CLPF Clp protease adapter protein ClpF, chloroplastic in Arabidopsis thaliana

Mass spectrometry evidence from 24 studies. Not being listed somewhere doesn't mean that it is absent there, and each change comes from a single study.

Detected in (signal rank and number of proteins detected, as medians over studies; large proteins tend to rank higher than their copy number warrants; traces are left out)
• cultured cells: #1400 of 2800 (1 study)
• seedling: #2400 of 5400 (9 studies, middle half 2300 to 2500)
• leaf: #1900 of 3000 (5 studies, 1000 to 2300)
• shoot: #2400 of 4400 (3 studies, 220 to 3100)
• whole plant: #2600 of 4800 (4 studies, 1400 to 3100)
• cell suspension culture: #2800 of 4800 (1 study)
• seed: #5000 of 7800 (1 study)

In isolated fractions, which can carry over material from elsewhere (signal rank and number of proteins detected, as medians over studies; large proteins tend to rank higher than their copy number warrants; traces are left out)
• cell suspension culture, soluble fraction: #1200 of 6000 (1 study)

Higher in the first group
• clpc1 mutant vs wild type [seedlings of Arabidopsis thaliana Col-0]: 2.3× (n=3)
• light-grown vs dark-grown [Arabidopsis thaliana cell suspension cultures]: 2.2× (n=4)

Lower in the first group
• nitrogen starvation vs control with nitrogen [Arabidopsis thaliana Col-0 plants]: 2.5× (n=4)
• nitrogen starvation vs control with nitrogen, in atg5 knockout [Arabidopsis thaliana plants]: 1.8× (n=4)
• nitrogen starvation vs control with nitrogen, in atg7 knockout [Arabidopsis thaliana plants]: 2.6× (n=4)
• nitrogen starvation vs control with nitrogen, in atg8 nine-gene mutant [Arabidopsis thaliana plants]: 5.3× (n=4)